Homo sapiens Phospholipid-transporting ATPase IH (ATP11A)

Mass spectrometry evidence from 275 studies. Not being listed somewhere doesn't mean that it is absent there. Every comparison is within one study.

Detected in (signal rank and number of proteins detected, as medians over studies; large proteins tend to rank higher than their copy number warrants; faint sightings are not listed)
MKN45 cells [rank 290 of 2400 (1 study)]
ovarian clear cell carcinoma cells [rank 510 of 6100 (1 study)]
HFE145 cells [rank 330 of 2400 (1 study)]
NCI-H1568 cells [rank 580 of 7200 (1 study)]
NUGC-4 cells [rank 360 of 2300 (1 study)]
1321N1 cells [rank 1300 of 11000 (1 study)]
K029A cells [rank 1000 of 6600 (1 study)]
induced hepatocytes [rank 1100 of 5900 (1 study)]
renal proximal tubular epithelial cells [rank 1700 of 7500 (1 study)]
saliva [rank 630 of 1000 (1 study)]
renal proximal tubular epithelial cells (Homo sapiens with BK polyomavirus) [rank 1800 of 7500 (1 study)]
proximal tubular epithelial cells [rank 1600 of 6400 (1 study)]
mature monocyte-derived dendritic cells [rank 1300 of 3800 (1 study)]
blood neutrophils [rank 1400 of 3900 (8 studies, middle half 1100 to 2100)]
mature monocyte-derived dendritic cells (Homo sapiens with human herpesvirus 1) [rank 1400 of 3800 (1 study)]
hepatocyte-like cells [rank 1300 of 3300 (1 study)]
iPSC-derived microglia [rank 1900 of 6700 (2 studies, 1200 to 2700)]
kidney tubular epithelial cells [rank 2300 of 9200 (1 study)]
monocyte-derived mature dendritic cells [rank 1500 of 3900 (1 study)]
monocyte-derived mature dendritic cells (Homo sapiens with Human alphaherpesvirus 1) [rank 1500 of 3900 (1 study)]
pleura [rank 2100 of 5500 (1 study)]
SU.86.86 cells [rank 2500 of 7900 (1 study)]
THP-1 macrophages (Homo sapiens with Vaccinia virus) [rank 2400 of 7200 (1 study)]
kidney tubulointerstitium [rank 2300 of 6800 (1 study)]
Mast97 cells [rank 2700 of 8700 (1 study)]
monocyte-derived mature dendritic cells (Homo sapiens with Human alphaherpesvirus 2) [rank 1800 of 3900 (1 study)]
placenta barrier model [rank 2400 of 7000 (1 study)]
bile duct [rank 2000 of 4600 (1 study)]
urothelial cells (Homo sapiens with BK polyomavirus) [rank 2600 of 7500 (1 study)]
MAST109 cells [rank 2800 of 8700 (1 study)]
ARPE-19 cells [rank 2800 of 8300 (1 study)]
Caco-2 cells [rank 2400 of 6000 (4 studies, 330 to 3800)]
lung [rank 2400 of 5800 (5 studies, 870 to 2900)]
alveolar type 2 epithelial cells [rank 1600 of 2600 (1 study)]
OVCAR-8 cells [rank 2500 of 6600 (1 study)]
heart left ventricle [rank 2600 of 6800 (2 studies, 2400 to 2800)]
KCNR cells [rank 3000 of 8700 (1 study)]
cardiac organoids [rank 2600 of 6600 (1 study)]
valve interstitial cells [rank 2800 of 7600 (1 study)]
MNT-1 cells [rank 2500 of 5800 (2 studies, 1700 to 3200)]
ovarian carcinoma [rank 2200 of 4400 (1 study)]
RERF-LC-KJ cells [rank 1900 of 3300 (1 study)]
urothelial cells [rank 2900 of 7500 (1 study)]
monocyte-derived macrophages [rank 2600 of 5800 (4 studies, 1900 to 3500)]
neutrophils [rank 1900 of 3100 (4 studies, 1800 to 2200)]
dermal microvascular endothelial cells [rank 2800 of 6500 (1 study)]
hippocampus [rank 2500 of 5300 (1 study)]
SK-MEL-28 cells [rank 3600 of 11000 (1 study)]
colon organoids [rank 3000 of 7500 (1 study)]
92-1 cells [rank 1900 of 2900 (1 study)]
Merkel cell carcinoma xenograft tumor (Homo sapiens with Mus musculus) [rank 3700 of 11000 (1 study)]
granulosa cells [rank 2500 of 4600 (3 studies, 1900 to 3300)]
JJN-3 cells [rank 3400 of 8400 (1 study)]
NCI-H2030 cells [rank 2800 of 5600 (2 studies, 2700 to 2800)]
blood [rank 2200 of 3400 (1 study)]
HT-29 cells [rank 3300 of 8000 (4 studies, 940 to 5200)]
OCI-AML3 cells [rank 2500 of 4300 (1 study)]
THP-1 macrophages [rank 2800 of 5600 (3 studies, 2500 to 3000)]
bronchoalveolar lavage fluid [rank 2600 of 4600 (1 study)]
macrophages [rank 2400 of 3900 (1 study)]
interventricular septum [rank 2800 of 5400 (1 study)]
CA1 region of hippocampus [rank 2800 of 5300 (1 study)]
SNU-C5 cells (Homo sapiens with Escherichia coli) [rank 3700 of 9100 (1 study)]
SNU-387 cells [rank 3100 of 6300 (2 studies, 1700 to 4400)]
breast tumor [rank 2500 of 4100 (1 study)]
low-grade serous ovarian cancer cells [rank 2300 of 3400 (1 study)]
hepatic stellate cells [rank 3100 of 6400 (1 study)]
kidney tubules [rank 2800 of 5000 (1 study)]
BT40 cells [rank 2700 of 4600 (1 study)]
hepatic progenitor cells [rank 2300 of 3400 (1 study)]
MelJuSo cells [rank 3300 of 6700 (1 study)]
COR-L24 cells [rank 3700 of 8500 (1 study)]
SNU-C5 cells [rank 3600 of 8000 (1 study)]
HCT116 cells [rank 3500 of 7300 (6 studies, 1000 to 5300)]
left ventricle [rank 3200 of 6200 (3 studies, 2900 to 3900)]
MDA-MB-468 cells [rank 4300 of 11000 (1 study)]
kidney [rank 2800 of 4500 (3 studies, 2700 to 3800)]
A549 cells (Homo sapiens with Influenza A virus) [rank 3900 of 8800 (2 studies, 3900 to 4000)]
cerebral organoids [rank 3700 of 7800 (1 study)]
KYSE-270 cells [rank 3800 of 8300 (1 study)]
Huh7 cells (Homo sapiens with SARS coronavirus) [rank 3400 of 6500 (1 study)]
N/TERT-1 keratinocytes [rank 3500 of 6900 (1 study)]
AGS cells [rank 3100 of 5300 (3 studies, 1000 to 3200)]
PL-21 cells [rank 3200 of 5700 (1 study)]
craniopharyngioma [rank 3100 of 5300 (1 study)]
HepG2 cells [rank 3900 of 8200 (9 studies, middle half 3500 to 4300)]
TT cells [rank 3900 of 8100 (1 study)]
SK-MEL-239 cells [rank 3000 of 4700 (1 study)]
Calu-3 cells (Homo sapiens with Severe acute respiratory syndrome coronavirus 2) [rank 3800 of 7400 (3 studies, 3600 to 4400)]
Caco-2 cells (Homo sapiens with Severe acute respiratory syndrome coronavirus 2) [rank 3800 of 7400 (1 study)]
K562 cells [rank 3800 of 7700 (2 studies, 2000 to 5700)]
liver sinusoidal endothelial cells [rank 3600 of 6800 (1 study)]
microglia [rank 3700 of 7200 (1 study)]
cultured cancer cells [rank 4000 of 8300 (1 study)]
NCI-H929 cells [rank 4100 of 8500 (1 study)]
intestinal organoid monolayers (Homo sapiens with microbial community) [rank 3600 of 6300 (1 study)]
SW1463 cells [rank 4200 of 8600 (1 study)]
CD4+ T cells [rank 4000 of 7700 (1 study)]
SW620 cells [rank 3700 of 6800 (3 studies, 3200 to 4200)]
kidney cortex [rank 3600 of 6200 (1 study)]
pancreatic tumor [rank 4100 of 8200 (2 studies, 3100 to 5200)]
A-498 cells [rank 3900 of 7400 (1 study)]
GP2d cells [rank 3800 of 6700 (1 study)]
midbrain organoids [rank 3600 of 6300 (1 study)]
HL-60 cells [rank 3500 of 5600 (2 studies, 3300 to 3700)]
HaCaT cells (Homo sapiens with Human alphaherpesvirus 1) [rank 3500 of 5800 (1 study)]
Huh7 cells [rank 4100 of 7800 (6 studies, 2200 to 6500)]
SW480 cells [rank 4300 of 8200 (4 studies, 3400 to 5600)]
Calu-3 cells [rank 4100 of 7400 (2 studies, 3900 to 4300)]
SH-SY5Y cells [rank 4400 of 8700 (5 studies, 900 to 6500)]
embryoid bodies [rank 4600 of 9500 (1 study)]
MDA-MB-231 cells [rank 4600 of 9300 (3 studies, 2100 to 5700)]
prefrontal cortex [rank 4400 of 8500 (1 study)]
endothelial colony forming cells [rank 4400 of 8300 (1 study)]
ovarian tumor [rank 3900 of 6400 (1 study)]
Huh7 cells (Homo sapiens with MERS coronavirus) [rank 4000 of 6900 (1 study)]
induced neurons [rank 4200 of 7600 (3 studies, 3100 to 5900)]
peripheral blood mononuclear cells [rank 3800 of 6100 (2 studies, 3600 to 4000)]
exocrine pancreas parenchyma [rank 3800 of 5900 (1 study)]
liver metastasis [rank 4100 of 7000 (1 study)]
LNCaP cells [rank 4600 of 8800 (1 study)]
melanoma [rank 4300 of 7400 (2 studies, 3900 to 4600)]
H441 cells [rank 4400 of 7600 (1 study)]
induced pluripotent stem cells [rank 4400 of 7900 (6 studies, 3000 to 4900)]
cultured adipocytes [rank 3900 of 6000 (1 study)]
right atrium [rank 3700 of 5300 (1 study)]
U2OS cells [rank 4500 of 8000 (5 studies, 3800 to 6300)]
sperm [rank 4200 of 6800 (2 studies, 2700 to 5700)]
choroid plexus organoids [rank 4100 of 6300 (1 study)]
HaCaT cells [rank 3900 of 5800 (1 study)]
iPSC-derived cardiomyocytes [rank 4100 of 6400 (4 studies, 3400 to 4500)]
HFFF2 cells [rank 4200 of 6700 (1 study)]
Mono-Mac-6 cells [rank 4000 of 6000 (1 study)]
iPSC-derived midbrain progenitor cells [rank 4200 of 6700 (1 study)]
MEL202 R625G-DEG cells [rank 4600 of 7900 (1 study)]
MV4-11 cells [rank 4400 of 7000 (4 studies, 2000 to 5400)]
myocardium [rank 4000 of 6000 (1 study)]
HFFF2 cells (Homo sapiens with Human betaherpesvirus 5) [rank 4300 of 6800 (1 study)]
glioblastoma [rank 4800 of 8300 (2 studies, 4400 to 5300)]
IMR-90 cells [rank 4600 of 7500 (1 study)]
blood outgrowth endothelial cells [rank 4900 of 8300 (1 study)]
iPSC-derived neurons [rank 4700 of 7600 (2 studies, 4000 to 5300)]
HT-1080 cells [rank 5000 of 8500 (2 studies, 4800 to 5200)]
metastatic pancreatic ductal adenocarcinoma tumor [rank 4500 of 7000 (1 study)]
KBM-7 cells [rank 4700 of 7500 (1 study)]
gastric cancer cell lines [rank 4700 of 7500 (1 study)]
Jurkat cells [rank 4800 of 7700 (1 study)]
LS1034 cells [rank 4900 of 7900 (1 study)]
A375 cells [rank 4700 of 7400 (4 studies, 3600 to 5100)]
HEK293 cells [rank 5000 of 8200 (9 studies, middle half 4400 to 5600)]
SW1990 cells [rank 4600 of 7000 (1 study)]
WM239A cells [rank 4700 of 7200 (1 study)]
MCF10A cells [rank 4800 of 7400 (3 studies, 3600 to 6100)]
AML cells [rank 4600 of 6600 (1 study)]
iPSC-derived macrophages [rank 5500 of 9100 (1 study)]
lentoid bodies [rank 5400 of 8700 (1 study)]
MCF-7 cells [rank 5100 of 7800 (1 study)]
LS180 cells [rank 6000 of 11000 (1 study)]
cardiac endothelial cells [rank 5300 of 8400 (1 study)]
SaOS-2 cells [rank 4900 of 7000 (1 study)]
fibroblasts [rank 5100 of 7600 (1 study)]
U937 cells [rank 5000 of 7300 (1 study)]
hESC-derived organoids [rank 5000 of 7200 (1 study)]
kidney endothelial cells [rank 5400 of 8500 (1 study)]
HEK293T cells [rank 5500 of 8500 (3 studies, 2400 to 5500)]
A549 cells [rank 5300 of 8100 (6 studies, 3400 to 6400)]
HUVEC [rank 5600 of 8900 (2 studies, 5600 to 5700)]
OVCAR-3 cells [rank 5600 of 8700 (2 studies, 4600 to 6500)]
liver endothelial cells [rank 5500 of 8400 (1 study)]
lung endothelial cells [rank 5600 of 8500 (1 study)]
BT-20 cells [rank 5400 of 8100 (1 study)]
aortic endothelial cells [rank 5700 of 8600 (1 study)]
prostate cancer cells [rank 6000 of 9600 (1 study)]
brain endothelial cells [rank 5600 of 8500 (1 study)]
foreskin fibroblasts [rank 5800 of 8800 (1 study)]
MIA PaCa-2 cells [rank 5800 of 8600 (1 study)]
embryonic stem cells [rank 6000 of 9300 (2 studies, 5900 to 6100)]
DLD-1 cells [rank 6000 of 9300 (2 studies, 5800 to 6300)]
LPS141 cells [rank 5800 of 8200 (1 study)]
colorectal tumor [rank 6600 of 10000 (1 study)]

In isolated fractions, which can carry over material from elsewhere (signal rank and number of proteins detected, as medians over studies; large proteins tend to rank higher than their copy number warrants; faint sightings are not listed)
Caco-2 cells, membranes [rank 400 of 2600 (1 study)]
Caco-2 cells, extracellular vesicles [rank 380 of 1700 (1 study)]
metastatic melanoma tissue, extracellular vesicles [rank 830 of 6000 (1 study)]
REH cells, cell surface [rank 520 of 2300 (1 study)]
amniotic fluid, extracellular vesicles [rank 700 of 4100 (2 studies, 550 to 850)]
Ewing sarcoma xenograft tumors, plasma membrane (Homo sapiens with Mus musculus) [rank 470 of 1800 (1 study)]
SUP-B15 cells, cell surface [rank 550 of 2300 (1 study)]
MOLM-14 cells, extracellular vesicles [rank 670 of 2800 (1 study)]
SK-N-AS cells, plasma membrane [rank 1100 of 4400 (1 study)]
K562 cells, lysosomal insoluble fraction [rank 990 of 3600 (1 study)]
SH-SY5Y cells, plasma membrane [rank 1300 of 4600 (1 study)]
neuroblastoma xenograft, plasma membrane [rank 1200 of 4300 (1 study)]
brain white matter, myelin [rank 1300 of 4600 (1 study)]
A549 cells, late endosomes (Homo sapiens with Influenza A virus) [rank 1900 of 7200 (1 study)]

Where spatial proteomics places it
plasma membrane [U2OS cells, iNeurons]
endoplasmic reticulum, including peroxisome [NCI-H322 cells, U251 cells]

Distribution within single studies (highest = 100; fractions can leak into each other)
biliary tract cancer cell lines 100, pancreas cancer cell lines 68, kidney cancer cell lines 67, stomach cancer cell lines 64, down to thyroid cancer cells 28
HCC1187 cells 100, BT-549 cells 79, HCC1937 cells 74, HCC1954 cells 67, down to LCC2 cells 38
CAL-51 cells 100, HCC1143 cells 80, BT-20 cells 72, SUM149PT cells 66, down to HCC1419 cells 31
embryoid bodies 100, foreskin fibroblasts 53, embryonic stem cells 50
REH cells cell surface 100, SUP-B15 cells cell surface 87, TOM-1 cells cell surface 59, EBV B lymphoblastoid cells cell surface 27, down to KOPN-8 cells cell surface 12
SK-MEL-1 cells 100, SH-4 cells 53, G-361 cells 51, A375 cells 49, down to RPMI-7951 cells 36
Kasumi-10 cells 100, COG-LL-355h cells 94, MHH-CALL-4 cells 90, TALL-104 cells 90, down to CCRF-CEM cells 23
SU.86.86 cells 100, COR-L24 cells 48, TT cells 41, KYSE-270 cells 37
Caco-2 cells membranes 100, PNT2 cells membranes 17
HuH-6 cells 100, Hep3B cells 100, PLC/PRF/5 cells 85, HepG2 cells 82, down to HLF cells 5
NCI-H2030 cells 100, LPS141 cells 23, K562 cells 16, SK-MEL-147 cells 15, down to A431 cells 11
Huh-6 cells 100, Hep3B cells 100, PLC/PRF/5 cells 85, HepG2 cells 82, down to HLF cells 5
fractions of neural stem cells: nucleus 100, whole 53, cytosol 39

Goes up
normal human dermal fibroblasts cultured in vitro | conversion into adipocyte-like cells vs non-converted fibroblasts | 23x (n=6)
embryoid bodies differentiated from human HS980 embryonic stem cells vs human HS980 embryonic stem cells | embryoid body differentiation vs undifferentiated stem cells | 2x (n=3)
human EW-22 Ewing sarcoma cells with doxycycline-inducible EWSR1-FLI1 shRNA | doxycycline-induced EWSR1-FLI1 knockdown vs untreated | 1.6x (n=3)
patient-derived GNS166 glioma stem cells cultured as adherent neural stem cell cultures | 5 µM FRB44 vs untreated | 1.8x (n=4)
patient-derived GNS166 glioma stem cells cultured as adherent neural stem cell cultures | 5 µM FRB56 vs untreated | 2.1x (n=4)
human HCC827 lung adenocarcinoma cells | gefitinib-resistant HCC827/GR vs parental HCC827 | 1.9x (n=3)
human HEK293 cells | ATP5F1B knockout vs wild type | 1.6x (n=3)
human HFFF-TERT fibroblasts | MG132 (from 2 h after infection) vs no MG132, in vaccinia virus infection at 12 h | 1.4x (n=3)
induced hepatocytes differentiated from human iPSCs in culture vs human induced pluripotent stem cells | induced hepatocytes vs iPSCs, both control | 3.9x (n=5)
H9 human embryonic stem cells differentiating into induced neurons by NGN2 induction | day 1 vs day 0 of neuronal differentiation | 1.4x (n=2)
H9 human embryonic stem cells differentiating into induced neurons by NGN2 induction | day 2 vs day 0 of neuronal differentiation | 1.5x (n=2)
H9 human embryonic stem cells differentiating into induced neurons by NGN2 induction | day 4 vs day 0 of neuronal differentiation | 2.1x (n=2)
H9 human embryonic stem cells differentiating into induced neurons by NGN2 induction | day 6 vs day 0 of neuronal differentiation | 1.7x (n=2); this study has 3 more such comparisons
human iPSC-derived cells carrying doxycycline-inducible NGN2, cultured feeder-free | day 7 of neuronal induction vs undifferentiated iPSCs | 1.6x (n=3)
human induced pluripotent stem cells differentiated into keratinocytes in culture | day 17 of differentiation vs day 0 | 1.8x (n=5)
human Ff-I01 iPSCs differentiated into hepatocyte-like cells in 2D culture | day 9 of differentiation vs day 0 iPSCs | 1.5x (n=3)
human Ff-I01 iPSCs differentiated into hepatocyte-like cells in 2D culture | day 11 of differentiation vs day 0 iPSCs | 1.9x (n=3)
human Ff-I01 iPSCs differentiated into hepatocyte-like cells in 2D culture | day 13 of differentiation vs day 0 iPSCs | 3.3x (n=3)
human Ff-I01 iPSCs differentiated into hepatocyte-like cells in 2D culture | day 17 of differentiation vs day 0 iPSCs | 5.1x (n=2)
human Ff-I01 iPSCs differentiated into hepatocyte-like cells in 2D culture | day 21 of differentiation vs day 0 iPSCs | 3.4x (n=3)
human LUHMES cells differentiated towards neurons in culture | day 15 of differentiation vs day 0, wild type | quantified only in WT day 15 (n=3)
human MDA-MB-231 breast cancer cells | palbociclib (7 days) vs DMSO, in serum-containing medium | 1.7x (n=2)
human MDA-MB-231 breast cancer cells | palbociclib (7 days) vs DMSO, serum-free medium for the last 24 h | 1.6x (n=3)
human MIA PaCa-2 pancreatic cancer cells | JPH203 plus MK-2206 vs JPH203 alone | 1.8x (n=3)
human PANC-1 pancreatic cancer cells | RMC-7977 (168 h) vs DMSO | 2.1x (n=3)
human SH-SY5Y neuroblastoma cells | heterozygous USP7 knockout vs wild type, undifferentiated | 3.6x (n=3)
PMA-differentiated human THP-1 macrophages | MVA infection (12 h) vs mock-infected (12 h) | 1.3x (n=2)
PMA-differentiated human THP-1 macrophages vs human THP-1 cells | PMA-differentiated M0 macrophages vs undifferentiated THP-1 monocytes | 1.6x (n=3)
human naive pluripotent stem cells differentiated in 2D culture toward trophectoderm | 2% DMSO vs N2B27 medium without DMSO | 2.1x

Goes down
human A375 melanoma cells | gemcitabine (20 nM, 24 h) vs untreated | 1.6x (n=3)
human A375 melanoma cells | CR-1-31-B (10 nM, 36 h) vs DMSO | quantified only in A375 DMSO (n=4)
human HEK293T cells | MARCHF6 knockout vs non-targeting control | 1.3x (n=3)
immature hepatocytes (day 16 of differentiation) derived from human embryonic stem cells | HNF4A DNA-binding domain deletion vs wild type, at day 16 | 1.9x (n=4)
proliferative early-passage human IMR90 lung fibroblasts | Inflachromene (5 days) vs untreated | 1.9x (n=3)
human induced pluripotent stem cells 201B7 vs human dermal fibroblasts HDF1388 in culture | iPSC 201B7 vs parental dermal fibroblasts | 2.4x (n=3)
human K029A melanoma cells | chronic BRAF-inhibitor resistant vs parental, both DMSO-treated | 3x (n=3)
fresh-frozen tumour tissue from patients with liver or bile duct cancers | hepatocellular carcinoma vs intrahepatic cholangiocarcinoma on normal liver | 2.9x (n=6)
lung tissue of non-small cell lung cancer patients | lung tumor vs normal tumor-adjacent tissue | 1.9x (n=25)
early-stage non-small cell lung cancer tumours | squamous cell carcinoma vs adenocarcinoma | 1.9x (n=32)
early-stage non-small cell lung cancer tumours | large cell carcinoma vs adenocarcinoma | 1.5x (n=22)
early-stage non-small cell lung cancer tumours | large cell neuroendocrine carcinoma vs adenocarcinoma | 1.9x (n=10)
extracellular vesicles secreted by human MOLM-14 acute myeloid leukemia cells | 100 nM crenolanib vs DMSO control | 1.4x (n=3)
surface proteins of human monocyte-derived macrophages differentiated in culture from CD14+ blood monocytes | interferon gamma (M1 polarisation) vs M-CSF-only control | 2.1x (n=2)
human PaTu-8902 pancreatic cancer cells | 5 uM brequinar (7 days) vs DMSO | 1.5x (n=3)
human SH-SY5Y neuroblastoma cells | differentiation for 10 days vs undifferentiated, wild type | 1.7x (n=3)

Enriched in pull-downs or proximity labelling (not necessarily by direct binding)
GFP-Trap pull-downs from human HEK293 cells overexpressing EGFP-tagged constructs | EGFP-MAST1 truncation mast27 pull-down vs EGFP alone | quantified only in MAST1 trunc 27 (n=3)
cell surface of human 293T cells | biotinylated glycoproteins vs non-biotinylated background, TECPR2 mutant cells | 50x (n=4)
anti-galectin-9 immunoprecipitates from human monocyte-derived dendritic cells vs anti-IgG isotype control immunoprecipitates from human monocyte-derived dendritic cells | galectin-9 IP vs isotype IgG IP | quantified only in Gal9 IP (n=3)

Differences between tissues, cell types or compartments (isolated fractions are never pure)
Homo sapiens CD4+ T cells | membrane/organelle fraction vs cytosol, resting cells | 3.1x higher (n=3)
cortical brain tissue of healthy adult humans | isolated cerebral vessels vs bulk cortical tissue | 2x higher (n=4)
Homo sapiens | HepG2 cells vs PH5CH hepatocytes | 3.8x higher (n=3)
extracellular vesicles from conditioned medium of human Jurkat cells | 30,000 g pellet vs 10,000 g pellet | 1.7x higher (n=3)
human neural stem cells | nucleus vs whole cell input | 1.8x higher (n=4)
human neural stem cells | nucleus vs cytosol | 2.5x higher (n=4)

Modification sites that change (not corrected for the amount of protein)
K590 ubiquitylation (GlyGly on lysine) (P98196): left atrial appendage tissue of patients undergoing cardiac valve surgery | atrial fibrillation vs sinus rhythm | 1.8x higher (n=3)
S740 phosphorylation (P98196): human pluripotent stem cells differentiating into cerebral organoids | 4 days vs 0 min of differentiation | 1.4x higher (n=4)
S740 phosphorylation (P98196): human pluripotent stem cells differentiating into cerebral organoids | 8 days vs 0 min of differentiation | 1.5x higher (n=4)
Y233 phosphorylation (P98196): human SW620 colorectal carcinoma cells | regorafenib, selumetinib, vemurafenib and GDC-0994 combination vs vehicle | 1.5x lower (n=2)